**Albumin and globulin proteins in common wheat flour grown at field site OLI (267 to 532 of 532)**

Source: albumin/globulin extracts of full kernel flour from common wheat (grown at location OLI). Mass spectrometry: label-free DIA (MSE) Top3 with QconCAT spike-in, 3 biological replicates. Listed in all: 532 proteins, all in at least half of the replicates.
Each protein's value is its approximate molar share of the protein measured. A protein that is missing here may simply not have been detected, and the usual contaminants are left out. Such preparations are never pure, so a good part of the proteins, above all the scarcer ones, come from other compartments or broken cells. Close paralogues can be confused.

LOC123085748 (Ricin B-type lectin domain-containing protein): 0.044%; TRITD_4Av1G065600 (Uncharacterized protein): 0.044%; TRITD_3Bv1G217320 (Fructose-bisphosphate aldolase): 0.044%; TRITD_1Av1G219760 (Malate dehydrogenase): 0.043%; TRITD_2Av1G248570 (Uncharacterized protein): 0.043%; LOC543084 (Uncharacterized protein): 0.043%; LOC123100025 (VOC domain-containing protein): 0.043%; xiI (Xylanase inhibitor): 0.043%; TRITD_3Bv1G255320 (Peptidase A1 domain-containing protein): 0.043%; LOC123099942 (Uncharacterized protein): 0.043%; Xip-III (Xylanase inhibitor XIP-III): 0.042%; LOC123058513 (Uncharacterized protein): 0.042%; LOC123156199 (Peroxiredoxin): 0.042%; TRITD_2Bv1G034950 (Uncharacterized protein): 0.042%; A0A1W6C2K0 (Alpha-gliadin): 0.042%; A0A3B6N0E5 (Glutathione S-transferase): 0.042%; TRITD_7Av1G163420 (Gp_dh_N domain-containing protein): 0.042%; A0A3B5Z0I8 (Uncharacterized protein): 0.041%; TRITD_3Av1G033320 (KH type-2 domain-containing protein): 0.041%; Gli-Z5 (Alpha-gliadin): 0.041%; TRITD_7Bv1G181250 (Uncharacterized protein): 0.041%; P84963 (Defensin Tk-AMP-D1): 0.041%; TRITD_4Bv1G016970 (Histone H2B): 0.04%; CAMPLR22A2D_LOCUS1202 (4-hydroxy-7-methoxy-3-oxo-3,4-dihydro-2H-1,4-benzoxazin-2-yl glucosidebeta-D-glucosidase): 0.04%.
LOC123058547 (Uncharacterized protein): 0.04%; TRITD_6Bv1G224180 (Uncharacterized protein): 0.039%; WDAI (Dimeric alpha amylase inhibitor): 0.039%; TRITD_3Av1G161850 (Uncharacterized protein): 0.039%; TRITD_5Bv1G237300 (Tr-type G domain-containing protein): 0.039%; LOC123094953 (VOC domain-containing protein): 0.038%; TRITD_2Av1G267810 (F-box domain-containing protein): 0.038%; LOC123180304 (Uncharacterized protein): 0.038%; TRITD_5Av1G009800 (Uncharacterized protein): 0.038%; LOC123107426 (PKS_ER domain-containing protein): 0.038%; LOC123185508 (Endoglucanase): 0.037%; TSA (2-Cys peroxiredoxin BAS1, chloroplastic): 0.037%; TRITD_4Bv1G021400 (Uncharacterized protein): 0.037%; TRITD_3Av1G191890 (Aspartate aminotransferase): 0.037%; TRIUR3_16780 (PMEI domain-containing protein): 0.037%; TRITD_7Bv1G133970 (Gp_dh_N domain-containing protein): 0.036%; TRITD_5Av1G198170 (MBD domain-containing protein): 0.036%; TRITD_1Av1G028050 (Uncharacterized protein): 0.036%; LOC123169573 (Uncharacterized protein): 0.036%; TRITD_2Bv1G251130 (Calreticulin): 0.036%; LOC123045680 (14-3-3 protein): 0.036%; CAMPLR22A2D_LOCUS1134 (Cysteine proteinase inhibitor): 0.036%; TRIUR3_24152 (SHSP domain-containing protein): 0.036%; LOC123127443 (phosphoenolpyruvate carboxylase): 0.035%.
TRITD_5Av1G133030 (Oleosin): 0.035%; FBA11 (Fructose-bisphosphate aldolase): 0.035%; LOC123169159 (Uncharacterized protein): 0.035%; TRIUR3_26997 (Peroxiredoxin): 0.035%; TRITD_2Av1G177620 (Uncharacterized protein): 0.035%; LOC123167245 (Seed maturation protein): 0.034%; LOC123052269 (Nucleoside diphosphate kinase): 0.034%; TRITD_2Av1G043630 (Thioredoxin domain-containing protein): 0.034%; TRITD_4Bv1G110140 (Uncharacterized protein): 0.034%; CAMPLR22A2D_LOCUS5051 (Uncharacterized protein): 0.033%; TRITD_5Bv1G214030 (Uncharacterized protein): 0.033%; TRITD_1Bv1G100840 (Ldh_1_C domain-containing protein): 0.033%; TRITD_3Av1G154710 (Tr-type G domain-containing protein): 0.033%; LOC123166568 (FAS1 domain-containing protein): 0.033%; TRITD_1Av1G043470 (Dihydrolipoyl dehydrogenase): 0.033%; LOC123098555 (Uncharacterized protein): 0.033%; TRITD_2Bv1G136960 (40S ribosomal protein S8): 0.033%; TRITD_4Av1G096940 (14_3_3 domain-containing protein): 0.032%; LMW-m2 (Low molecular weight glutenin subunit): 0.032%; LEA5 (LEA protein): 0.032%; TRITD_4Av1G193250 (14_3_3 domain-containing protein): 0.032%; TRITD_7Av1G031110 (Profilin): 0.031%; D2KFH0 (Gliadin/avenin-like seed protein): 0.031%; agpl (Glucose-1-phosphate adenylyltransferase): 0.031%.
TRIUR3_02356 (Gamma-hordein-3): 0.031%; A0A3B6TH67 (Glyco_hydro_18 domain-containing protein): 0.031%; LOC123124702 (Oleosin): 0.031%; TRITD_2Av1G032620 (Xylose isomerase): 0.03%; TRITD_4Bv1G010400 (Uncharacterized protein): 0.03%; LOC543244 (Heat shock protein 90): 0.03%; LOC100415825 (SERPIN domain-containing protein): 0.03%; A0A3B6DPL3 (Peroxidase): 0.03%; LOC123070589 (Peroxiredoxin): 0.03%; TRITD_1Bv1G181650 (Thioredoxin): 0.029%; LOC542908 (Uncharacterized protein): 0.029%; TRITD_1Bv1G217520 (Ldh_1_C domain-containing protein): 0.029%; TRITD_3Av1G209900 (Uncharacterized protein): 0.029%; TRITD_2Av1G035490 (EF1_GNE domain-containing protein): 0.029%; TRITD_3Bv1G012590 (SHSP domain-containing protein): 0.029%; LOC123122202 (PKS_ER domain-containing protein): 0.029%; TRITD_3Av1G182520 (Malic enzyme): 0.029%; LOC123186422 (Plant antimicrobial peptide domain-containing protein): 0.029%; TRITD_5Bv1G007980 (Meth_synt_2 domain-containing protein): 0.029%; TRITD_1Av1G039990 (Uncharacterized protein): 0.028%; glu-B1 (HMW-GS protein): 0.028%; Tahsp17.3 (Heat shock protein 17.3): 0.028%; TRAES_3BF087800010CFD_c1 (Malate dehydrogenase): 0.027%; LOC123108157 (Phytocyanin domain-containing protein): 0.027%.
TRITD_7Av1G131980 (Glucose-1-phosphate adenylyltransferase): 0.027%; Q6IVU6 (Dehydrin): 0.027%; LOC123116966 (SMP domain-containing protein): 0.027%; TRITD_3Bv1G187440 (Uncharacterized protein): 0.027%; TRITD_4Av1G240740 (Enolase_C domain-containing protein): 0.027%; TRITD_5Av1G149610 (Uncharacterized protein): 0.027%; LOC542992 (Glutathione S-transferase): 0.027%; A0A3B5YZG7 (Uncharacterized protein): 0.027%; TRIUR3_27165 (Phosphoenolpyruvate carboxylase 2): 0.026%; LOC123166928 (Elongation factor 1-gamma 2): 0.026%; TRITD_4Bv1G013050 (14_3_3 domain-containing protein): 0.026%; TRITD_3Av1G035580 (SHSP domain-containing protein): 0.026%; WCSP1 (Cold shock protein-1): 0.026%; TRAES_3BF001100040CFD_c1 (Knot1 domain-containing protein): 0.026%; LOC732713 (Histone H2A): 0.026%; Glu-1Vb (High molecular weight glutenin subunit): 0.026%; P84965 (Defensin Tk-AMP-D1.1): 0.025%; TRAES_3BF087900030CFD_c1 (Uncharacterized protein): 0.025%; TRIUR3_29139 (Embryonic protein DC-8): 0.025%; TRIUR3_10578 (40S ribosomal protein S20): 0.025%; A0A3B6RQL1 (Phosphoglycerate kinase): 0.025%; TRITD_7Bv1G227950 (Cupin type-1 domain-containing protein): 0.025%; TRITD_5Bv1G199600 (Uncharacterized protein): 0.025%; A0A3B6LDJ7 (Thaumatin-like protein): 0.024%.
A0A3B6HP22 (AAI domain-containing protein): 0.024%; Glu-By (HMW-glutenin By subunit): 0.024%; TRITD_4Bv1G062200 (Uncharacterized protein): 0.024%; TRITD_2Bv1G065410 (Sucrose synthase): 0.024%; LOC123081835 (VOC domain-containing protein): 0.024%; A0A3B5XV32 (Cupin type-1 domain-containing protein): 0.024%; TRITD_1Av1G021620 (Uncharacterized protein): 0.024%; A0A3B6SMC2 (Ubiquitin-like domain-containing protein): 0.024%; A0A3B6NTB1 (AAI domain-containing protein): 0.024%; TTHV (Type-5 thionin): 0.024%; TRITD_3Av1G230710 (Fructose-bisphosphate aldolase): 0.023%; TRITD_2Bv1G036540 (PA domain-containing protein): 0.023%; TRIUR3_07263 (Uncharacterized protein): 0.023%; TRITD_1Bv1G022920 (Uncharacterized protein): 0.023%; LOC100037540 (Carboxypeptidase): 0.023%; TRITD_1Av1G113230 (Uncharacterized protein): 0.023%; A0A3B5ZW34 (Uncharacterized protein): 0.023%; TRITD_5Av1G126090 (Uncharacterized protein): 0.023%; LOC123087362 (5-methyltetrahydropteroyltriglutamate--homocysteine S-methyltransferase): 0.023%; A0A2Z6ERN7 (Heat shock protein 1): 0.023%; LOC123125905 (Phytocyanin domain-containing protein): 0.022%; TRITD_2Bv1G158440 (Aldo_ket_red domain-containing protein): 0.022%; LOC123089428 (Uncharacterized protein): 0.022%; TRITD_3Av1G175540 (WD_REPEATS_REGION domain-containing protein): 0.022%.
A0A3B6H2L0 (Peroxidase): 0.022%; TRITD_7Av1G084520 (Formate dehydrogenase, mitochondrial): 0.022%; TRITD_3Av1G014740 (14_3_3 domain-containing protein): 0.022%; NRX (Nucleoredoxin): 0.022%; TRITD_6Bv1G038630 (Endoglucanase): 0.022%; LOC123078150 (Cysteine proteinase inhibitor): 0.022%; TRITD_1Bv1G168420 (Aldo_ket_red domain-containing protein): 0.022%; TRITD_2Av1G269140 (Uncharacterized protein): 0.022%; TRITD_1Bv1G001930 (Peptidyl-prolyl cis-trans isomerase): 0.021%; LOC123113181 (Ribosomal_L18_c domain-containing protein): 0.021%; TRITD_1Av1G009070 (Glucose-6-phosphate isomerase): 0.021%; TRITD_2Bv1G182460 (Uncharacterized protein): 0.021%; TRIUR3_16950 (SHSP domain-containing protein): 0.021%; TRITD_1Av1G204440 (Histone domain-containing protein): 0.021%; B0FRH4 (Aspartate aminotransferase): 0.021%; TRIUR3_09843 (Superoxide dismutase): 0.021%; TRITD_3Av1G030990 (Uncharacterized protein): 0.021%; TRAES_3BF072800050CFD_c1 (Uncharacterized protein): 0.021%; CBP2 (Serine carboxypeptidase 2): 0.021%; TRITD_4Bv1G108570 (Uncharacterized protein): 0.021%; A0A3B6IRG5 (Non-specific lipid-transfer protein): 0.021%; TRITD_3Bv1G245150 (ATP synthase subunit alpha): 0.021%; P04464 (Calmodulin): 0.021%; LOC123111103 (Aminotran_1_2 domain-containing protein): 0.021%.
LOC543068 (Thioredoxin): 0.02%; TRITD_6Av1G221580 (Aconitate hydratase): 0.02%; TRIUR3_05357 (RNase H domain-containing protein): 0.02%; LOC123124921 (Uncharacterized protein): 0.02%; Q9ST57 (Serpin-Z2A): 0.02%; B0FHC2 (Puroindoline a): 0.02%; TRITD_1Bv1G217370 (Ketol-acid reductoisomerase): 0.019%; Q8W192 (Dehydrin WZY1-1): 0.019%; TRIUR3_18164 (Phosphoglucomutase, cytoplasmic): 0.019%; LOC123056724 (BOWMAN_BIRK domain-containing protein): 0.019%; TRITD_5Bv1G039950 (Uncharacterized protein): 0.019%; TRITD_1Bv1G228610 (Nucleoside diphosphate kinase): 0.019%; TRITD_1Av1G180370 (Uncharacterized protein): 0.019%; TRITD_1Av1G143620 (Peptidase_M24 domain-containing protein): 0.019%; TRITD_4Av1G200750 (RRM domain-containing protein): 0.018%; LOC123189414 (Aldose 1-epimerase): 0.018%; TRITD_5Av1G006040 (RRM domain-containing protein): 0.018%; TRITD_3Bv1G094500 (Uncharacterized protein): 0.018%; TRITD_7Av1G007490 (6PGD domain-containing protein): 0.018%; LOC123107144 (Uncharacterized protein): 0.018%; A0A3B6FT43 (Uncharacterized protein): 0.018%; LOC123106366 (Thaumatin-like protein): 0.018%; LOC123137160 (60S ribosomal protein L6): 0.017%; TRITD_4Bv1G160070 (Uncharacterized protein): 0.017%.
Q9LDX4 (Thioredoxin): 0.017%; LOC123116545 (Uncharacterized protein): 0.017%; TRITD_6Bv1G204270 (Uncharacterized protein): 0.017%; TRITD_1Av1G132490 (Uncharacterized protein): 0.017%; TRITD_1Bv1G212010 (DnaJ_C domain-containing protein): 0.017%; LOC123133789 (Uncharacterized protein): 0.016%; LOC123070845 (Heat shock protein 70): 0.016%; A0A3B6ED63 (WHy domain-containing protein): 0.016%; TRAES_3BF117100180CFD_c1 (phosphoenolpyruvate carboxylase): 0.016%; TRITD_4Av1G010230 (Uncharacterized protein): 0.016%; LOC123125547 (SMP domain-containing protein): 0.016%; TRITD_4Av1G053880 (Uncharacterized protein): 0.016%; Glu-1Bx (HMW glutenin x-type subunit 1Bx6): 0.016%; TRITD_3Av1G240310 (AA_TRNA_LIGASE_II domain-containing protein): 0.015%; Gsp1 (GSP1): 0.015%; LOC123100796 (AAI domain-containing protein): 0.015%; A0A3B6HVU8 (Non-specific lipid-transfer protein): 0.015%; A0A3B5YRZ8 (Uncharacterized protein): 0.014%; A0A3B6K9Q1 (5-methyltetrahydropteroyltriglutamate--homocysteine S-methyltransferase): 0.014%; TRITD_4Av1G137060 (Glyco_hydro_18 domain-containing protein): 0.014%; A5HMG1 (HMW glutenin subunit 1Bx13): 0.014%; TRITD_2Av1G053920 (Sucrose synthase): 0.014%; LOC123105439 (H15 domain-containing protein): 0.014%; TRITD_2Bv1G178040 (Uncharacterized protein): 0.014%.
TRITD_7Av1G226520 (Uncharacterized protein): 0.013%; LOC123106959 (Oleosin): 0.013%; TRITD_1Av1G107050 (Uncharacterized protein): 0.012%; LOC123191086 (Uncharacterized protein): 0.012%; TRITD_2Av1G288880 (Uncharacterized protein): 0.012%; TRIUR3_34721 (Polyubiquitin): 0.012%; XYGluB3 (LMWGS2): 0.012%; TRITD_5Av1G227940 (Phytocyanin domain-containing protein): 0.012%; P84964 (Defensin Tm-AMP-D1.2): 0.012%; TRITD_3Av1G281830 (Cytochrome b5 heme-binding domain-containing protein): 0.011%; A0A3B5Z2Q8 (Uncharacterized protein): 0.011%; LOC123111177 (Uncharacterized protein): 0.011%; TRITD_3Bv1G067600 (WHy domain-containing protein): 0.011%; TRITD_5Av1G219140 (Ribos_L4_asso_C domain-containing protein): 0.011%; TCTP (Translationally controlled tumor protein): 0.011%; LOC123143951 (30S ribosomal protein S11, chloroplastic): 0.01%; TRITD_2Bv1G232570 (AdoHcyase_NAD domain-containing protein): 0.01%; TRIUR3_19903 (Phosphoglycerate kinase): 0.01%; CYP23-a (Peptidyl-prolyl cis-trans isomerase): 0.0099%; LOC123190672 (UDP-arabinopyranose mutase): 0.0099%; TRITD_2Av1G148430 (Eukaryotic translation initiation factor 5A): 0.0094%; TRIUR3_18141 (Chitinase 2): 0.0093%; hsp101b-A (Heat shock protein 101): 0.0092%; TRITD_3Bv1G281080 (Histone H2A): 0.0092%.
TRITD_7Av1G052740 (Uncharacterized protein): 0.0088%; TRIUR3_00911 (Uncharacterized protein): 0.0088%; TRITD_4Bv1G013910 (Uncharacterized protein): 0.0087%; LOC123105269 (SERPIN domain-containing protein): 0.0087%; TRITD_1Bv1G076140 (Uncharacterized protein): 0.0083%; A0A3B5ZMT2 (Chymotrypsin inhibitor-2): 0.0082%; TRITD_1Av1G189920 (Flavodoxin-like domain-containing protein): 0.0082%; TRITD_4Av1G000240 (40S ribosomal protein SA): 0.008%; LMW (Low molecular weight glutenin subunit t128): 0.008%; LOC123105870 (Cupin type-1 domain-containing protein): 0.0079%; LOC123056303 (Cold shock domain protein 2): 0.0079%; TRITD_4Av1G198150 (Uncharacterized protein): 0.0076%; TRITD_4Av1G243640 (Starch synthase, chloroplastic/amyloplastic): 0.0074%; Glu-B3 (Low molecular weight glutenin): 0.0071%; A0A3B6U2D8 (Uncharacterized protein): 0.0071%; TRITD_7Av1G247630 (Uncharacterized protein): 0.007%; TRITD_7Bv1G054860 (AB hydrolase-1 domain-containing protein): 0.0068%; TRITD_4Av1G033110 (SHSP domain-containing protein): 0.0067%; TRITD_3Bv1G161480 (malic domain-containing protein): 0.0066%; H9AXB3 (Serpin-N3.2): 0.0066%; LOC123116313 (SHSP domain-containing protein): 0.0065%; LOC123180067 (Cupin type-1 domain-containing protein): 0.0063%; TRITD_6Av1G037160 (Histone H2A): 0.0048%; A0A3B6TFV2 (Aldose 1-epimerase): 0.0033%.
B2LS26 (HMW glutenin subunit Ty-4): 0.0032%; LOC543396 (Uncharacterized protein): 0.0027%.